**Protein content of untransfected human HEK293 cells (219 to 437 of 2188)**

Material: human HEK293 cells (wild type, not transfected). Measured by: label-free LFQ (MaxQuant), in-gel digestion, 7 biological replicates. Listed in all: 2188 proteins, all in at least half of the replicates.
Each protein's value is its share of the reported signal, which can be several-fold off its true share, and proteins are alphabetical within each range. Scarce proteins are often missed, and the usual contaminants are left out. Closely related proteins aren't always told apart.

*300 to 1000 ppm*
• AARS1
• ACAD9
• ACAT1
• ACAT2
• ACO2
• ACTN1
• AIFM1
• AK2
• AKR1B1
• ALDH18A1
• ALDH7A1
• ALYREF
• ANP32B
• AP2B1
• APRT
• ARF1/ARF3
• ARPC4
• ASNS
• ATIC
• ATP5F1C
• ATP5PO
• C1QBP
• CACYBP
• CAP1
• CBR1
• CBX3
• CDK1
• CNDP2
• CTSD
• CYB5R3
• CYCS
• DDB1
• DDOST
• DDX1
• DEK
• DHX15
• DLD
• DPYSL2
• EEF1B2
• EIF2S3/EIF2S3B
• EIF3B
• EIF3E
• EIF3I
• EIF3L
• EPRS1
• ETFA
• ETFB
• FBL
• FEN1
• FKBP3
• FPPCON_ENSBTAP00000018229
• FPPCON_XP_001252647
• FUBP1
• FUS
• G3BP1
• G6PD
• GLUD1/GLUD2
• GMPS
• GNB1
• GOT1
• GSTO1
• H2AZ2/H2AZ1
• HADHA
• HARS1
• HINT1
• HMGCS1
• HNRNPA0
• HNRNPH3
• HPRT1
• HSD17B4
• IARS1
• IDH3A
• IGF2BP3
• IMMT
• IMPDH2
• IPO5
• ISYNA1
• KHDRBS1
• KPNA2
• KRT19
• LARS1
• LCP1
• LMNB2
• LTA4H
• MARS1
• MCM2
• MCM4
• MCM5
• MCM6
• MIF
• MT-CO2
• MYBBP1A
• MYL12A/MYL12B/MYL9
• MYL6
• NACA
• NAP1L1
• NARS1
• NASP
• NME1
• NOP56
• NUDC
• OAT
• OLA1
• PABPC4
• PAICS
• PCMT1
• PNP
• PPA1
• PPIB
• PPP1CA
• PRDX4
• PRKCSH
• PRKDC
• PRMT1
• PSMA1
• PSMA5
• PSMA6
• PSMA7
• PSMB5
• PSMC1
• PSMC2
• PSMC3
• PSMC4
• PSMC5
• PSMD1
• PSMD2
• PSMD3
• QARS1
• RAB11B/RAB11A
• RAB1A
• RAB5C
• RALY
• RARS1
• RBM14
• RCC1
• RCC2
• RCN1
• RPA1
• RPL10
• RPL12
• RPL13A
• RPL14
• RPL15
• RPL17
• RPL21
• RPL22
• RPL23
• RPL23A
• RPL24
• RPL26
• RPL31
• RPL35A
• RPL8
• RPL9
• RPLP1
• RPLP2
• RPS11
• RPS14
• RPS15A
• RPS17
• RPS20
• RPS23
• RPS25
• RPS5
• RPS6
• RTCB
• RUVBL2
• SAE1
• SARS1
• SEPTIN2
• SERBP1
• SET/SETSIP
• SF3A1
• SF3B1
• SF3B2
• SF3B3
• SLC25A11
• SLC25A3
• SLC25A5
• SLC3A2
• SNRNP200
• SNRPA
• SNRPD1
• SNRPD2
• SNRPD3
• SPTAN1
• SPTBN1
• SRSF1
• SRSF2
• SRSF3
• SRSF6
• SRSF7
• SSBP1
• SSRP1
• ST13/ST13P4/ST13P5
• STMN1
• STOML2
• STRAP
• SUPT16H
• TARDBP
• TMPO
• TOMM40
• TRA2B
• TRAP1
• TUBB2B
• TXN
• TXNDC5
• U2AF2
• UQCRC2
• USP5
• VARS1
• VCL
• VPS35
• WDR1
• XPO1
• YBX3
• YWHAB
• YWHAG
• YWHAQ